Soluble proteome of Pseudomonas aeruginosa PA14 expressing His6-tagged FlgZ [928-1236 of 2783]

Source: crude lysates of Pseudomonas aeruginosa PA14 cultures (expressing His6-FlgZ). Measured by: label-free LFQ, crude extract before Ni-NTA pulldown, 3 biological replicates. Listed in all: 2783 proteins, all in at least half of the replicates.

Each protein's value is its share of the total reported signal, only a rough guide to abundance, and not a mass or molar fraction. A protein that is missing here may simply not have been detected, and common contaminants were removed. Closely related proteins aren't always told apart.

| id | protein name | abundance (ppm) |
| --- | --- | --- |
| PA14_05460 |  | 120 |
| PA14_51260 | Putative lipoprotein | 120 |
| kynA | Tryptophan 2,3-dioxygenase | 120 |
| mnmA | tRNA-specific 2-thiouridylase MnmA | 120 |
| PA14_24600 | Putative carboxypeptidase | 120 |
| PA14_20670 | Putative glutamine synthetase | 120 |
| PA14_72010 | Putative glycosyltransferase | 120 |
| PA14_16050 |  | 120 |
| PA14_09340 |  | 120 |
| PA14_41050 |  | 120 |
| PA14_28350 | AB hydrolase-1 domain-containing protein | 120 |
| cysH | Adenosine 5'-phosphosulfate reductase | 120 |
| PA14_10730 | Pyrimidine/purine nucleotide 5'-monophosphate nucleosidase | 120 |
| PA14_25960 |  | 120 |
| PA14_27770 |  | 120 |
| apeB | Probable M18 family aminopeptidase 2 | 120 |
| PA14_42080 |  | 120 |
| PA14_05360 |  | 120 |
| PA14_24730 | Deoxyguanosinetriphosphate triphosphohydrolase-like protein | 120 |
| PA14_54350 |  | 120 |
| PA14_36590 |  | 120 |
| PA14_27500 |  | 120 |
| PA14_55200 | Probable amidase | 120 |
| PA14_07530 |  | 110 |
| PA14_33900 | Putative aldehyde dehydrogenase | 110 |
| pstS | Phosphate-binding protein PstS | 110 |
| PA14_20980 | Putative short chain dehydrogenas | 110 |
| PA14_04910 |  | 110 |
| PA14_19740 | Putative enoyl CoA-hydratase/isomerase family protein | 110 |
| PA14_13730 |  | 110 |
| PA14_03800 |  | 110 |
| thrB | Homoserine kinase | 110 |
| PA14_44120 | Putative 3-hydroxyisobutyrate dehydrogenase | 110 |
| PA14_70240 |  | 110 |
| PA14_28180 |  | 110 |
| PA14_54450 |  | 110 |
| PA14_22000 |  | 110 |
| PA14_00450 |  | 110 |
| PA14_06120 | Putative glutathione S-transferase | 110 |
| PA14_21000 | Phthiocerol/phthiodiolone dimycocerosyl transferase | 110 |
| PA14_48780 | Putative O-methyltransferase | 110 |
| PA14_52050 |  | 110 |
| PA14_57180 | Corrinoid adenosyltransferase | 110 |
| zipA | Cell division protein ZipA | 110 |
| PA14_58250 | Putative membrane protein | 110 |
| PA14_15600 | Bacteriophage T5 Orf172 DNA-binding domain-containing protein | 110 |
| cas3 | CRISPR-associated nuclease/helicase Cas3 subtype I-F/YPEST | 110 |
| PA14_30320 |  | 110 |
| PA14_68370 |  | 110 |
| PA14_23450 |  | 110 |
| dsdA | Probable D-serine dehydratase | 110 |
| PA14_14630 |  | 110 |
| PA14_25830 | DUF1285 domain-containing protein | 110 |
| PA14_40640 |  | 110 |
| PA14_12410 |  | 110 |
| PA14_14910 |  | 110 |
| PA14_52160 |  | 110 |
| PA14_31850 | Putative protease | 110 |
| PA14_05190 |  | 110 |
| PA14_20580 |  | 110 |
| PA14_06190 |  | 110 |
| PA14_65670 | Putative esterase | 110 |
| PA14_68670 | Putative carboxypeptidase | 110 |
| PA14_03270 | ATP synthase | 110 |
| PA14_14290 | GST N-terminal domain-containing protein | 110 |
| PA14_03880 |  | 110 |
| aguA | Agmatine deiminase | 110 |
| rnt | Ribonuclease T | 110 |
| PA14_52610 | Low specificity L-threonine aldolase | 110 |
| PA14_56160 |  | 110 |
| PA14_02450 | NAD(P) transhydrogenase subunit alpha part 1 | 110 |
| PA14_65130 |  | 110 |
| PA14_46950 |  | 110 |
| PA14_33030 |  | 100 |
| PA14_68800 | Putative phosphate transport regulator | 100 |
| PA14_17940 |  | 100 |
| PA14_05160 | Pyridoxal phosphate homeostasis protein | 100 |
| PA14_72000 |  | 100 |
| PA14_25600 |  | 100 |
| ttcA | tRNA-cytidine(32) 2-sulfurtransferase | 100 |
| PA14_44430 | FixH family protein | 100 |
| PA14_03010 | Putative transcriptional regulator, TetR family | 100 |
| PA14_50930 | Uncharacterized protein | 100 |
| PA14_41800 | Putative transcriptional regulator | 100 |
| PA14_65300 |  | 100 |
| PA14_06340 |  | 100 |
| PA14_53510 |  | 100 |
| PA14_51205 | HTH-type transcriptional repressor AllR | 100 |
| PA14_55690 |  | 100 |
| dppA1 | Di/tripeptide-binding protein 1 | 100 |
| PA14_16790 | Putative transcriptional regulator, tetR family | 100 |
| PA14_37780 | DUF218 domain-containing protein | 100 |
| PA14_60260 |  | 100 |
| lasA | Protease LasA | 99 |
| PA14_41830 |  | 99 |
| PA14_09940 |  | 99 |
| betI | HTH-type transcriptional regulator BetI | 99 |
| PA14_47330 |  | 99 |
| PA14_48740 |  | 99 |
| PA14_66220 |  | 99 |
| PA14_38720 | Glycolipid-binding domain-containing protein | 99 |
| prfA | Peptide chain release factor 1 | 99 |
| ruvA | Holliday junction branch migration complex subunit RuvA | 99 |
| trmB | tRNA (guanine-N(7)-)-methyltransferase | 99 |
| PA14_09600 |  | 98 |
| PA14_05660 | Putative transciptional regulator | 98 |
| PA14_23060 |  | 98 |
| PA14_58750 |  | 98 |
| PA14_13170 | P-type Cu(2+) transporter | 98 |
| PA14_07940 |  | 98 |
| PA14_27560 | Putative ATPase | 98 |
| PA14_56990 | Chromosome partitioning protein ParB | 97 |
| PA14_36870 | Putative short-chain dehydrogenase | 97 |
| PA14_66120 | Spore protein YkvP/CgeB glycosyl transferase-like domain-containing protein | 97 |
| PA14_36310 |  | 97 |
| PA14_31500 | Putative acyl-coenzyme A synthetases/AMP-(Fatty) acid ligases | 97 |
| PA14_45430 | Putative short-chain dehydrogenase | 96 |
| PA14_66910 |  | 96 |
| PA14_51430 |  | 95 |
| apaH | Bis(5'-nucleosyl)-tetraphosphatase, symmetrical | 95 |
| PA14_25610 |  | 95 |
| PA14_06870 |  | 95 |
| kynB | Kynurenine formamidase | 94 |
| lipB | Octanoyltransferase | 94 |
| PA14_44840 | 2-oxo-4-hydroxy-4-carboxy-5-ureidoimidazoline decarboxylase | 94 |
| PA14_20810 |  | 93 |
| cas1 | CRISPR-associated endonuclease Cas1 | 93 |
| PA14_69420 |  | 93 |
| PA14_25810 | Putative oxidase | 93 |
| PA14_23290 |  | 93 |
| PA14_54670 | 3-hydroxyisobutyrate dehydrogenase | 92 |
| orn | Oligoribonuclease | 92 |
| PA14_72050 | Methyltransferase type 11 domain-containing protein | 92 |
| PA14_34820 | Putative regulatory protein | 92 |
| selA | L-seryl-tRNA(Sec) selenium transferase | 91 |
| PA14_58100 |  | 91 |
| trpF | N-(5'-phosphoribosyl)anthranilate isomerase | 91 |
| PA14_50660 |  | 90 |
| PA14_49480 | ABC transporter domain-containing protein | 90 |
| PA14_19640 |  | 90 |
| PA14_35840 | Uncharacterized protein PA14_35840 | 90 |
| PA14_13690 | Putative methyltransferase | 90 |
| PA14_29240 | Putative hydrolase | 90 |
| rlmN | Dual-specificity RNA methyltransferase RlmN | 90 |
| PA14_60920 | Putative cobalamin synthesis protein/P47K family protein | 90 |
| PA14_14170 | Putative glutathione S-transferase | 90 |
| cmoA | Carboxy-S-adenosyl-L-methionine synthase | 90 |
| PA14_66480 | Putative ATPase nvolved in chromosome partitioning | 89 |
| PA14_66010 | Putative oxidoreductase | 89 |
| PA14_52150 |  | 89 |
| PA14_73140 | Putative cyclopropan-fatty-acyl-phospholipid synthase | 89 |
| PA14_00210 | Putative lysin domain | 89 |
| PA14_41590 |  | 89 |
| PA14_39350 |  | 89 |
| PA14_14700 |  | 89 |
| PA14_42150 | DUF403 domain-containing protein | 88 |
| lpxD | UDP-3-O-acylglucosamine N-acyltransferase | 88 |
| PA14_63830 | Putative N-hydroxyarylamine O-acetyltransferase | 88 |
| PA14_66720 |  | 88 |
| PA14_47540 |  | 88 |
| PA14_16580 | Flavohemoglobin expression-modulating QEGLA motif protein | 87 |
| PA14_39390 | Ribosomal protein S6 modification enzyme | 87 |
| PA14_65560 |  | 87 |
| PA14_19110 |  | 87 |
| PA14_66090 | Putative toluene tolerance protein | 87 |
| PA14_67680 |  | 86 |
| PA14_11410 |  | 86 |
| PA14_17110 |  | 86 |
| PA14_19290 |  | 86 |
| PA14_51490 | Nudix hydrolase domain-containing protein | 85 |
| PA14_72930 | Tim44-like domain-containing protein | 85 |
| PA14_36580 |  | 85 |
| PA14_49650 |  | 85 |
| PA14_66110 | Putative glycosyl transferase | 85 |
| PA14_52010 | DnaA regulatory inactivator Hda | 85 |
| PA14_66230 |  | 85 |
| PA14_19490 |  | 84 |
| PA14_30100 | JmjC domain-containing protein | 84 |
| PA14_32410 |  | 84 |
| PA14_55080 | Exonuclease VII large subunit C-terminal domain-containing protein | 84 |
| PA14_06640 | 3-methylmercaptopropionyl-CoA dehydrogenase | 84 |
| queC | 7-cyano-7-deazaguanine synthase | 84 |
| PA14_06130 | Virginiamycin B lyase | 83 |
| PA14_55660 |  | 83 |
| PA14_43240 | Flavin reductase like domain-containing protein | 83 |
| PA14_56010 |  | 83 |
| PA14_04860 |  | 82 |
| PA14_44300 |  | 82 |
| PA14_24675 | S-adenosylmethionine-dependent methyltransferase domain-containing protein | 82 |
| cysD | Sulfate adenylyltransferase subunit 2 | 82 |
| PA14_53850 | Probable oxidoreductase | 81 |
| murI | Glutamate racemase | 81 |
| PA14_07780 | N-acetylmuramate/N-acetylglucosamine kinase | 81 |
| PA14_35790 | Putative homospermidine synthase | 81 |
| PA14_51360 |  | 81 |
| PA14_52760 |  | 80 |
| PA14_23880 |  | 80 |
| PA14_66160 | Putative glycosyl transferase | 80 |
| PA14_29730 | Putative two-component response regulator | 80 |
| PA14_68260 | Probable c4-dicarboxylate-binding protein | 80 |
| PA14_34500 | Putative ATP-binding component of ABC transporter | 80 |
| PA14_20970 |  | 80 |
| PA14_65750 |  | 79 |
| PA14_62120 |  | 79 |
| PA14_40880 | Putative aminoglycoside phosphotransferase | 79 |
| ispD | 2-C-methyl-D-erythritol 4-phosphate cytidylyltransferase | 79 |
| PA14_53160 | DSBA-like thioredoxin domain-containing protein | 78 |
| PA14_01780 | Putative nucleoside 2-deoxyribosyltransferase | 78 |
| PA14_27755 |  | 78 |
| PA14_66200 |  | 78 |
| PA14_31560 | Putative transcriptional regulator, LysR family | 78 |
| PA14_39300 |  | 78 |
| PA14_27330 |  | 78 |
| PA14_68040 |  | 78 |
| PA14_24300 | DUF1329 domain-containing protein | 77 |
| PA14_51280 | Glycine cleavage system transcriptional repressor | 77 |
| PA14_09690 | Putative two-component response regulator | 77 |
| PA14_26760 | Putative transcriptional regulator | 77 |
| PA14_51090 | Probable short-chain dehydrogenase | 76 |
| PA14_17900 |  | 76 |
| PA14_09580 | Nitronate monooxygenase | 76 |
| PA14_17030 |  | 76 |
| PA14_64050 | diguanylate cyclase | 75 |
| PA14_54540 | Tripartite tricarboxylate transporter substrate binding protein | 75 |
| PA14_06330 |  | 75 |
| PA14_06450 |  | 75 |
| PA14_72650 | Putative transcriptional regulator | 75 |
| PA14_43130 | Putative aminotransferase | 74 |
| PA14_01830 | Adenine deaminase | 74 |
| coaX | Type III pantothenate kinase | 74 |
| PA14_61590 | Putative sugar nucleotide epimerase | 74 |
| PA14_44770 |  | 74 |
| PA14_29160 | VWA domain-containing protein | 74 |
| nadA | Quinolinate synthase | 74 |
| PA14_42180 | Glutamine amidotransferase domain-containing protein | 74 |
| PA14_66570 |  | 73 |
| PA14_11400 |  | 73 |
| PA14_23840 |  | 73 |
| pqqB | Coenzyme PQQ synthesis protein B | 73 |
| PA14_51810 | Probable transcriptional regulatory protein PA14_51810 | 73 |
| PA14_11970 | Putative 3-methyladenine DNA glycosylase | 73 |
| PA14_24430 |  | 73 |
| PA14_53290 |  | 72 |
| PA14_01930 |  | 72 |
| aceK | Isocitrate dehydrogenase kinase/phosphatase | 72 |
| PA14_45520 | Putative plasmid partitioning protein | 72 |
| nqrA | Na(+)-translocating NADH-quinone reductase subunit A | 72 |
| PA14_62020 | Paraquat-inducible protein B-like protein | 72 |
| PA14_61670 |  | 72 |
| PA14_09680 | histidine kinase | 72 |
| PA14_23440 |  | 72 |
| PA14_48860 | DNA-3-methyladenine glycosylase I | 72 |
| PA14_70750 |  | 72 |
| PA14_17490 |  | 71 |
| PA14_16500 |  | 70 |
| hemE | Uroporphyrinogen decarboxylase | 70 |
| PA14_69110 | Putative oxidoreductase, zinc-binding | 70 |
| PA14_14940 |  | 70 |
| dppA5 | Probable di/tripeptide-binding protein 5 | 70 |
| PA14_21340 |  | 70 |
| PA14_04040 | DUF2059 domain-containing protein | 70 |
| PA14_32610 |  | 69 |
| PA14_46620 | Putative pyridine nucleotide-disulphide oxidoreductase | 69 |
| PA14_64230 |  | 69 |
| PA14_05450 | Ribosomal RNA small subunit methyltransferase E | 69 |
| PA14_58580 | PKHD-type hydroxylase PA14_58580 | 69 |
| PA14_20690 | DUF2064 domain-containing protein | 69 |
| PA14_26190 | Alpha/beta hydrolase | 69 |
| PA14_01390 | Putative Sco1/SenC family protein | 68 |
| PA14_45110 |  | 68 |
| PA14_55670 |  | 68 |
| PA14_19140 |  | 68 |
| PA14_26540 | Solute-binding protein family 3/N-terminal domain-containing protein | 68 |
| PA14_61980 | Chromosome partitioning protein | 68 |
| PA14_06060 |  | 68 |
| PA14_69140 |  | 68 |
| PA14_15860 | Putative NUDIX hydrolase | 68 |
| PA14_57480 | Putative lipoprotein | 68 |
| aat | Leucyl/phenylalanyl-tRNA--protein transferase | 68 |
| PA14_65690 |  | 68 |
| PA14_36200 | Putative binding protein component of ABC transporter | 68 |
| PA14_58540 |  | 68 |
| PA14_46570 | Putative transcriptional regulator | 67 |
| hslO | 33 kDa chaperonin | 67 |
| PA14_07310 | Putative hydrolase | 67 |
| PA14_30620 | Putative transcriptional regulator, AraC family | 67 |
| htpX | Protease HtpX | 67 |
| PA14_27370 |  | 67 |
| PA14_56900 |  | 67 |
| PA14_09500 |  | 67 |
| PA14_07430 | Peptidase M60 domain-containing protein | 67 |
| mnmC | tRNA 5-methylaminomethyl-2-thiouridine biosynthesis bifunctional protein MnmC | 67 |
| PA14_49440 | Probable two-component response regulator | 67 |
| ispH | 4-hydroxy-3-methylbut-2-enyl diphosphate reductase | 67 |
| PA14_51990 |  | 66 |
| PA14_66020 | Metal ABC transporter ATPase | 66 |
| PA14_61300 | Putative methyl-accepting chemotaxis protein (MCP) | 66 |
| PA14_51050 |  | 66 |
| PA14_23010 |  | 66 |
| PA14_25580 |  | 66 |
| PA14_23950 | Putative short-chain dehydrogenase | 66 |
| PA14_63290 |  | 66 |
| PA14_23050 | Putative glucose-6-phosphate 1-epimerase | 66 |
| hutI | Imidazolonepropionase | 66 |
| PA14_45150 | Putative transcriptional regulator | 65 |
| PA14_03830 |  | 65 |
| PA14_06530 |  | 65 |
| opgH | Glucans biosynthesis glucosyltransferase H | 65 |
| PA14_47240 | Putative transcriptional regulator | 65 |